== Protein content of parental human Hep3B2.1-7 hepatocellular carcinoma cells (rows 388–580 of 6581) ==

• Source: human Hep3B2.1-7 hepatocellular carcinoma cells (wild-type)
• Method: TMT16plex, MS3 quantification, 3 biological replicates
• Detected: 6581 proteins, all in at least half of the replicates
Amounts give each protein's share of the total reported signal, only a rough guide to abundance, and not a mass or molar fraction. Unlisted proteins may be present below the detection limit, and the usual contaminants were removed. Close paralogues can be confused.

{"Gene": "FASTKD2", "Protein name": "FAST kinase domain-containing protein 2, mitochondrial", "Share (%)": 0.054}
{"Gene": "AK2", "Protein name": "Adenylate kinase 2, mitochondrial", "Share (%)": 0.054}
{"Gene": "CYB5R3", "Protein name": "NADH-cytochrome b5 reductase 3", "Share (%)": 0.054}
{"Gene": "CAST", "Protein name": "Calpastatin", "Share (%)": 0.053}
{"Gene": "EIF3C", "Protein name": "Eukaryotic translation initiation factor 3 subunit C", "Share (%)": 0.053}
{"Gene": "EIF4B", "Protein name": "Eukaryotic translation initiation factor 4B", "Share (%)": 0.053}
{"Gene": "GOT2", "Protein name": "Aspartate aminotransferase, mitochondrial", "Share (%)": 0.053}
{"Gene": "MSH6", "Protein name": "DNA mismatch repair protein Msh6", "Share (%)": 0.053}
{"Gene": "CALU", "Protein name": "Calumenin", "Share (%)": 0.053}
{"Gene": "PPL", "Protein name": "Periplakin", "Share (%)": 0.053}
{"Gene": "PRDX5", "Protein name": "Peroxiredoxin-5, mitochondrial", "Share (%)": 0.053}
{"Gene": "HCFC1", "Protein name": "Host cell factor 1", "Share (%)": 0.053}
{"Gene": "DPP4", "Protein name": "Dipeptidyl peptidase 4", "Share (%)": 0.053}
{"Gene": "SUCLG2", "Protein name": "Succinate--CoA ligase [GDP-forming] subunit beta, mitochondrial", "Share (%)": 0.053}
{"Gene": "LRPAP1", "Protein name": "Alpha-2-macroglobulin receptor-associated protein", "Share (%)": 0.053}
{"Gene": "HNRNPLL", "Protein name": "Heterogeneous nuclear ribonucleoprotein L-like", "Share (%)": 0.053}
{"Gene": "MRPL11", "Protein name": "Large ribosomal subunit protein uL11m", "Share (%)": 0.052}
{"Gene": "TPM3", "Protein name": "Tropomyosin alpha-3 chain", "Share (%)": 0.052}
{"Gene": "SNRPD2", "Protein name": "Small nuclear ribonucleoprotein Sm D2", "Share (%)": 0.052}
{"Gene": "EZR", "Protein name": "Ezrin", "Share (%)": 0.052}
{"Gene": "CLIC1", "Protein name": "Chloride intracellular channel protein 1", "Share (%)": 0.052}
{"Gene": "CNN2", "Protein name": "Calponin-2", "Share (%)": 0.052}
{"Gene": "RPS19", "Protein name": "Small ribosomal subunit protein eS19", "Share (%)": 0.052}
{"Gene": "G3BP2", "Protein name": "Ras GTPase-activating protein-binding protein 2", "Share (%)": 0.052}
{"Gene": "HADHB", "Protein name": "Trifunctional enzyme subunit beta, mitochondrial", "Share (%)": 0.052}
{"Gene": "DDX39B", "Protein name": "Spliceosome RNA helicase DDX39B", "Share (%)": 0.052}
{"Gene": "RO60", "Protein name": "RNA-binding protein RO60", "Share (%)": 0.052}
{"Gene": "DECR1", "Protein name": "2,4-dienoyl-CoA reductase [(3E)-enoyl-CoA-producing], mitochondrial", "Share (%)": 0.052}
{"Gene": "RPL29", "Protein name": "Large ribosomal subunit protein eL29", "Share (%)": 0.052}
{"Gene": "STMN1", "Protein name": "Stathmin", "Share (%)": 0.051}
{"Gene": "MTTP", "Protein name": "Microsomal triglyceride transfer protein large subunit", "Share (%)": 0.051}
{"Gene": "GLG1", "Protein name": "Golgi apparatus protein 1", "Share (%)": 0.051}
{"Gene": "ILF2", "Protein name": "Interleukin enhancer-binding factor 2", "Share (%)": 0.051}
{"Gene": "DPP3", "Protein name": "Dipeptidyl peptidase 3", "Share (%)": 0.051}
{"Gene": "PRPF6", "Protein name": "Pre-mRNA-processing factor 6", "Share (%)": 0.051}
{"Gene": "LARP1", "Protein name": "La-related protein 1", "Share (%)": 0.051}
{"Gene": "CS", "Protein name": "Citrate synthase, mitochondrial", "Share (%)": 0.051}
{"Gene": "SLC25A3", "Protein name": "Solute carrier family 25 member 3", "Share (%)": 0.051}
{"Gene": "ALDH2", "Protein name": "Aldehyde dehydrogenase, mitochondrial", "Share (%)": 0.051}
{"Gene": "POLR2A", "Protein name": "DNA-directed RNA polymerase II subunit RPB1", "Share (%)": 0.05}
{"Gene": "PSPH", "Protein name": "Phosphoserine phosphatase", "Share (%)": 0.05}
{"Gene": "HNRNPA1", "Protein name": "Heterogeneous nuclear ribonucleoprotein A1", "Share (%)": 0.05}
{"Gene": "MTCH2", "Protein name": "Mitochondrial carrier homolog 2", "Share (%)": 0.05}
{"Gene": "SH3GL1", "Protein name": "Endophilin-A2", "Share (%)": 0.05}
{"Gene": "DNM2", "Protein name": "Dynamin-2", "Share (%)": 0.05}
{"Gene": "EIF4G2", "Protein name": "Eukaryotic translation initiation factor 4 gamma 2", "Share (%)": 0.05}
{"Gene": "MAPRE1", "Protein name": "Microtubule-associated protein RP/EB family member 1", "Share (%)": 0.05}
{"Gene": "ERO1A", "Protein name": "ERO1-like protein alpha", "Share (%)": 0.05}
{"Gene": "TBRG4", "Protein name": "FAST kinase domain-containing protein 4", "Share (%)": 0.05}
{"Gene": "ENAH", "Protein name": "Protein enabled homolog", "Share (%)": 0.05}
{"Gene": "YLPM1", "Protein name": "YLP motif-containing protein 1", "Share (%)": 0.05}
{"Gene": "PSMD1", "Protein name": "26S proteasome non-ATPase regulatory subunit 1", "Share (%)": 0.05}
{"Gene": "GRN", "Protein name": "Progranulin", "Share (%)": 0.049}
{"Gene": "CALD1", "Protein name": "Caldesmon", "Share (%)": 0.049}
{"Gene": "PSMA3", "Protein name": "Proteasome subunit alpha type-3", "Share (%)": 0.049}
{"Gene": "PDCD11", "Protein name": "Protein RRP5 homolog", "Share (%)": 0.049}
{"Gene": "MDC1", "Protein name": "Mediator of DNA damage checkpoint protein 1", "Share (%)": 0.049}
{"Gene": "SLC25A1", "Protein name": "Tricarboxylate transport protein, mitochondrial", "Share (%)": 0.048}
{"Gene": "RPL13A", "Protein name": "Large ribosomal subunit protein uL13", "Share (%)": 0.048}
{"Gene": "QPRT", "Protein name": "Nicotinate-nucleotide pyrophosphorylase [carboxylating]", "Share (%)": 0.048}
{"Gene": "GRB2", "Protein name": "Growth factor receptor-bound protein 2", "Share (%)": 0.048}
{"Gene": "PRPF4", "Protein name": "U4/U6 small nuclear ribonucleoprotein Prp4", "Share (%)": 0.048}
{"Gene": "DNAJA1", "Protein name": "DnaJ homolog subfamily A member 1", "Share (%)": 0.048}
{"Gene": "UFL1", "Protein name": "E3 UFM1-protein ligase 1", "Share (%)": 0.048}
{"Gene": "DCTN1", "Protein name": "Dynactin subunit 1", "Share (%)": 0.048}
{"Gene": "FARSB", "Protein name": "Phenylalanine--tRNA ligase beta subunit", "Share (%)": 0.048}
{"Gene": "SON", "Protein name": "Protein SON", "Share (%)": 0.048}
{"Gene": "SYNCRIP", "Protein name": "Heterogeneous nuclear ribonucleoprotein Q", "Share (%)": 0.048}
{"Gene": "SRRM2", "Protein name": "Serine/arginine repetitive matrix protein 2", "Share (%)": 0.048}
{"Gene": "CBS", "Protein name": "Cystathionine beta-synthase", "Share (%)": 0.048}
{"Gene": "GBF1", "Protein name": "Golgi-specific brefeldin A-resistance guanine nucleotide exchange factor 1", "Share (%)": 0.048}
{"Gene": "CDC5L", "Protein name": "Cell division cycle 5-like protein", "Share (%)": 0.048}
{"Gene": "RSL1D1", "Protein name": "Ribosomal L1 domain-containing protein 1", "Share (%)": 0.048}
{"Gene": "SNRPB", "Protein name": "Small nuclear ribonucleoprotein-associated proteins B and B'", "Share (%)": 0.048}
{"Gene": "ARPC2", "Protein name": "Actin-related protein 2/3 complex subunit 2", "Share (%)": 0.048}
{"Gene": "PRPF3", "Protein name": "U4/U6 small nuclear ribonucleoprotein Prp3", "Share (%)": 0.048}
{"Gene": "EEF1B2", "Protein name": "Elongation factor 1-beta", "Share (%)": 0.047}
{"Gene": "RCC2", "Protein name": "Protein RCC2", "Share (%)": 0.047}
{"Gene": "RUVBL2", "Protein name": "RuvB-like 2", "Share (%)": 0.047}
{"Gene": "RPL11", "Protein name": "Large ribosomal subunit protein uL5", "Share (%)": 0.047}
{"Gene": "STAT1", "Protein name": "Signal transducer and activator of transcription 1-alpha/beta", "Share (%)": 0.047}
{"Gene": "SUCLG1", "Protein name": "Succinate--CoA ligase [ADP/GDP-forming] subunit alpha, mitochondrial", "Share (%)": 0.047}
{"Gene": "PCBP1", "Protein name": "Poly(rC)-binding protein 1", "Share (%)": 0.047}
{"Gene": "RCN1", "Protein name": "Reticulocalbin-1", "Share (%)": 0.047}
{"Gene": "SUPT5H", "Protein name": "Transcription elongation factor SPT5", "Share (%)": 0.047}
{"Gene": "LAD1", "Protein name": "Ladinin-1", "Share (%)": 0.047}
{"Gene": "ATP6V1A", "Protein name": "V-type proton ATPase catalytic subunit A", "Share (%)": 0.047}
{"Gene": "PFKL", "Protein name": "ATP-dependent 6-phosphofructokinase, liver type", "Share (%)": 0.047}
{"Gene": "SAE1", "Protein name": "SUMO-activating enzyme subunit 1", "Share (%)": 0.047}
{"Gene": "HDGF", "Protein name": "Hepatoma-derived growth factor", "Share (%)": 0.047}
{"Gene": "PLIN4", "Protein name": "Perilipin-4", "Share (%)": 0.047}
{"Gene": "EIF3I", "Protein name": "Eukaryotic translation initiation factor 3 subunit I", "Share (%)": 0.047}
{"Gene": "CEMIP2", "Protein name": "Cell surface hyaluronidase CEMIP2", "Share (%)": 0.047}
{"Gene": "PLIN3", "Protein name": "Perilipin-3", "Share (%)": 0.047}
{"Gene": "THBS1", "Protein name": "Thrombospondin-1", "Share (%)": 0.047}
{"Gene": "SMC2", "Protein name": "Structural maintenance of chromosomes protein 2", "Share (%)": 0.047}
{"Gene": "TNKS1BP1", "Protein name": "182 kDa tankyrase-1-binding protein", "Share (%)": 0.046}
{"Gene": "ACTR3", "Protein name": "Actin-related protein 3", "Share (%)": 0.046}
{"Gene": "PNPT1", "Protein name": "Polyribonucleotide nucleotidyltransferase 1, mitochondrial", "Share (%)": 0.046}
{"Gene": "NUP133", "Protein name": "Nuclear pore complex protein Nup133", "Share (%)": 0.046}
{"Gene": "TRIP12", "Protein name": "E3 ubiquitin-protein ligase TRIP12", "Share (%)": 0.046}
{"Gene": "PRPF40A", "Protein name": "Pre-mRNA-processing factor 40 homolog A", "Share (%)": 0.046}
{"Gene": "SRP9", "Protein name": "Signal recognition particle 9 kDa protein", "Share (%)": 0.046}
{"Gene": "SNTB1", "Protein name": "Beta-1-syntrophin", "Share (%)": 0.046}
{"Gene": "IPO7", "Protein name": "Importin-7", "Share (%)": 0.046}
{"Gene": "DDX23", "Protein name": "Probable ATP-dependent RNA helicase DDX23", "Share (%)": 0.046}
{"Gene": "RPL23A", "Protein name": "Large ribosomal subunit protein uL23", "Share (%)": 0.046}
{"Gene": "UBTF", "Protein name": "Nucleolar transcription factor 1", "Share (%)": 0.046}
{"Gene": "TIMM44", "Protein name": "Mitochondrial import inner membrane translocase subunit TIM44", "Share (%)": 0.046}
{"Gene": "PSPC1", "Protein name": "Paraspeckle component 1", "Share (%)": 0.046}
{"Gene": "PPA2", "Protein name": "Inorganic pyrophosphatase 2, mitochondrial", "Share (%)": 0.046}
{"Gene": "GFPT1", "Protein name": "Glutamine--fructose-6-phosphate aminotransferase [isomerizing] 1", "Share (%)": 0.046}
{"Gene": "PSMA7", "Protein name": "Proteasome subunit alpha type-7", "Share (%)": 0.046}
{"Gene": "BCLAF1", "Protein name": "Bcl-2-associated transcription factor 1", "Share (%)": 0.045}
{"Gene": "ANXA5", "Protein name": "Annexin A5", "Share (%)": 0.045}
{"Gene": "NAT10", "Protein name": "RNA cytidine acetyltransferase", "Share (%)": 0.045}
{"Gene": "PSMC5", "Protein name": "26S proteasome regulatory subunit 8", "Share (%)": 0.045}
{"Gene": "RPS16", "Protein name": "Small ribosomal subunit protein uS9", "Share (%)": 0.045}
{"Gene": "HACD3", "Protein name": "Very-long-chain (3R)-3-hydroxyacyl-CoA dehydratase 3", "Share (%)": 0.045}
{"Gene": "HNRNPH3", "Protein name": "Heterogeneous nuclear ribonucleoprotein H3", "Share (%)": 0.045}
{"Gene": "RPL10", "Protein name": "Large ribosomal subunit protein uL16", "Share (%)": 0.045}
{"Gene": "HNRNPUL1", "Protein name": "Heterogeneous nuclear ribonucleoprotein U-like protein 1", "Share (%)": 0.045}
{"Gene": "RPS13", "Protein name": "Small ribosomal subunit protein uS15", "Share (%)": 0.045}
{"Gene": "MCM4", "Protein name": "DNA replication licensing factor MCM4", "Share (%)": 0.045}
{"Gene": "ANXA4", "Protein name": "Annexin A4", "Share (%)": 0.045}
{"Gene": "CBX1", "Protein name": "Chromobox protein homolog 1", "Share (%)": 0.044}
{"Gene": "IMPDH2", "Protein name": "Inosine-5'-monophosphate dehydrogenase 2", "Share (%)": 0.044}
{"Gene": "PSMD6", "Protein name": "26S proteasome non-ATPase regulatory subunit 6", "Share (%)": 0.044}
{"Gene": "POLDIP3", "Protein name": "Polymerase delta-interacting protein 3", "Share (%)": 0.044}
{"Gene": "MAVS", "Protein name": "Mitochondrial antiviral-signaling protein", "Share (%)": 0.044}
{"Gene": "PFAS", "Protein name": "Phosphoribosylformylglycinamidine synthase", "Share (%)": 0.044}
{"Gene": "CUL2", "Protein name": "Cullin-2", "Share (%)": 0.044}
{"Gene": "FUBP1", "Protein name": "Far upstream element-binding protein 1", "Share (%)": 0.044}
{"Gene": "PNN", "Protein name": "Pinin", "Share (%)": 0.044}
{"Gene": "SOD1", "Protein name": "Superoxide dismutase [Cu-Zn]", "Share (%)": 0.044}
{"Gene": "ZFR", "Protein name": "Zinc finger RNA-binding protein", "Share (%)": 0.044}
{"Gene": "POR", "Protein name": "NADPH--cytochrome P450 reductase", "Share (%)": 0.044}
{"Gene": "ANLN", "Protein name": "Anillin", "Share (%)": 0.043}
{"Gene": "DLD", "Protein name": "Dihydrolipoyl dehydrogenase, mitochondrial", "Share (%)": 0.043}
{"Gene": "HNRNPAB", "Protein name": "Heterogeneous nuclear ribonucleoprotein A/B", "Share (%)": 0.043}
{"Gene": "SLC3A2", "Protein name": "Amino acid transporter heavy chain SLC3A2", "Share (%)": 0.043}
{"Gene": "GMPS", "Protein name": "GMP synthase [glutamine-hydrolyzing]", "Share (%)": 0.043}
{"Gene": "RAB3GAP1", "Protein name": "Rab3 GTPase-activating protein catalytic subunit", "Share (%)": 0.043}
{"Gene": "HSPA1A", "Protein name": "Heat shock 70 kDa protein 1A", "Share (%)": 0.043}
{"Gene": "GRPEL1", "Protein name": "GrpE protein homolog 1, mitochondrial", "Share (%)": 0.043}
{"Gene": "IQGAP2", "Protein name": "Ras GTPase-activating-like protein IQGAP2", "Share (%)": 0.043}
{"Gene": "PPP2R1A", "Protein name": "Serine/threonine-protein phosphatase 2A 65 kDa regulatory subunit A alpha isoform", "Share (%)": 0.043}
{"Gene": "EGFR", "Protein name": "Epidermal growth factor receptor", "Share (%)": 0.043}
{"Gene": "COPG1", "Protein name": "Coatomer subunit gamma-1", "Share (%)": 0.043}
{"Gene": "MYO1C", "Protein name": "Unconventional myosin-Ic", "Share (%)": 0.042}
{"Gene": "TSN", "Protein name": "Translin", "Share (%)": 0.042}
{"Gene": "PRRC2A", "Protein name": "Protein PRRC2A", "Share (%)": 0.042}
{"Gene": "MOV10", "Protein name": "Helicase MOV-10", "Share (%)": 0.042}
{"Gene": "RPL8", "Protein name": "Large ribosomal subunit protein uL2", "Share (%)": 0.042}
{"Gene": "CHERP", "Protein name": "Calcium homeostasis endoplasmic reticulum protein", "Share (%)": 0.042}
{"Gene": "MOGS", "Protein name": "Mannosyl-oligosaccharide glucosidase", "Share (%)": 0.042}
{"Gene": "ADH5", "Protein name": "Alcohol dehydrogenase class-3", "Share (%)": 0.042}
{"Gene": "RPL28", "Protein name": "Large ribosomal subunit protein eL28", "Share (%)": 0.042}
{"Gene": "FKBP3", "Protein name": "Peptidyl-prolyl cis-trans isomerase FKBP3", "Share (%)": 0.042}
{"Gene": "AKR1A1", "Protein name": "Aldo-keto reductase family 1 member A1", "Share (%)": 0.042}
{"Gene": "SDHA", "Protein name": "Succinate dehydrogenase [ubiquinone] flavoprotein subunit, mitochondrial", "Share (%)": 0.041}
{"Gene": "RPS5", "Protein name": "Small ribosomal subunit protein uS7", "Share (%)": 0.041}
{"Gene": "TCOF1", "Protein name": "Treacle protein", "Share (%)": 0.041}
{"Gene": "CAPRIN1", "Protein name": "Caprin-1", "Share (%)": 0.041}
{"Gene": "DBNL", "Protein name": "Drebrin-like protein", "Share (%)": 0.041}
{"Gene": "RPSA", "Protein name": "Small ribosomal subunit protein uS2", "Share (%)": 0.041}
{"Gene": "BAIAP2L1", "Protein name": "BAR/IMD domain-containing adapter protein 2-like 1", "Share (%)": 0.041}
{"Gene": "SQOR", "Protein name": "Sulfide:quinone oxidoreductase, mitochondrial", "Share (%)": 0.041}
{"Gene": "RPL13", "Protein name": "Large ribosomal subunit protein eL13", "Share (%)": 0.041}
{"Gene": "RNF213", "Protein name": "E3 ubiquitin-protein ligase RNF213", "Share (%)": 0.041}
{"Gene": "RPL32", "Protein name": "Large ribosomal subunit protein eL32", "Share (%)": 0.041}
{"Gene": "NUP155", "Protein name": "Nuclear pore complex protein Nup155", "Share (%)": 0.041}
{"Gene": "PSMA2", "Protein name": "Proteasome subunit alpha type-2", "Share (%)": 0.041}
{"Gene": "TPX2", "Protein name": "Targeting protein for Xklp2", "Share (%)": 0.04}
{"Gene": "RPS17", "Protein name": "Small ribosomal subunit protein eS17", "Share (%)": 0.04}
{"Gene": "LARS1", "Protein name": "Leucine--tRNA ligase, cytoplasmic", "Share (%)": 0.04}
{"Gene": "UGP2", "Protein name": "UTP--glucose-1-phosphate uridylyltransferase", "Share (%)": 0.04}
{"Gene": "DDT", "Protein name": "D-dopachrome decarboxylase", "Share (%)": 0.04}
{"Gene": "NUFIP2", "Protein name": "FMR1-interacting protein NUFIP2", "Share (%)": 0.04}
{"Gene": "FDPS", "Protein name": "Farnesyl pyrophosphate synthase", "Share (%)": 0.04}
{"Gene": "SLC25A5", "Protein name": "ADP/ATP translocase 2", "Share (%)": 0.04}
{"Gene": "ACAT2", "Protein name": "Acetyl-CoA acetyltransferase, cytosolic", "Share (%)": 0.04}
{"Gene": "GFM1", "Protein name": "Elongation factor G, mitochondrial", "Share (%)": 0.04}
{"Gene": "GSTO1", "Protein name": "Glutathione S-transferase omega-1", "Share (%)": 0.04}
{"Gene": "VDAC2", "Protein name": "Non-selective voltage-gated ion channel VDAC2", "Share (%)": 0.04}
{"Gene": "EIF4H", "Protein name": "Eukaryotic translation initiation factor 4H", "Share (%)": 0.04}
{"Gene": "SRP72", "Protein name": "Signal recognition particle subunit SRP72", "Share (%)": 0.04}
{"Gene": "COL6A3", "Protein name": "Collagen alpha-3(VI) chain", "Share (%)": 0.04}
{"Gene": "ERH", "Protein name": "Enhancer of rudimentary homolog", "Share (%)": 0.039}
{"Gene": "ASNS", "Protein name": "Asparagine synthetase [glutamine-hydrolyzing]", "Share (%)": 0.039}
{"Gene": "ATP5F1C", "Protein name": "ATP synthase F(1) complex subunit gamma, mitochondrial", "Share (%)": 0.039}
{"Gene": "MDN1", "Protein name": "Midasin", "Share (%)": 0.039}
{"Gene": "DKC1", "Protein name": "H/ACA ribonucleoprotein complex subunit DKC1", "Share (%)": 0.039}